## yecM, Protein YecM in Escherichia coli

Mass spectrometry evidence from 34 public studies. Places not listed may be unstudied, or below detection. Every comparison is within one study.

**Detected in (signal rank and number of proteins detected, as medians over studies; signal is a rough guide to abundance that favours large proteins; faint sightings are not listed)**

  cultured cells  no. 1200 of 2000 (30 studies, middle half 970 to 1400)
  cultured cells (Escherichia coli with Piromyces finnis)  no. 1000 of 1600 (1 study)
  biofilm  no. 1400 of 2400 (1 study)
  cultured cells (Escherichia coli with Escherichia virus T7)  no. 1700 of 2700 (1 study)
  cultured cells (Escherichia coli with Escherichia phage hildybeyeler)  no. 1600 of 2400 (1 study)

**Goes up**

  Escherichia coli ATCC 25922 cells grown in LB to early stationary phase; corramycin (0.125x MIC) vs DMSO: 1.5× (n=4)

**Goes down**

  Escherichia coli K-12 MG1655 cultures; 5x rnpA49 amplification vs rnpA49 parent, both at 30 C: 1.4× (n=2)
  Escherichia coli K-12 MG1655 cultures; 5x rnpA49 amplification vs rnpA49 parent, both at 40 C: 1.3× (n=2)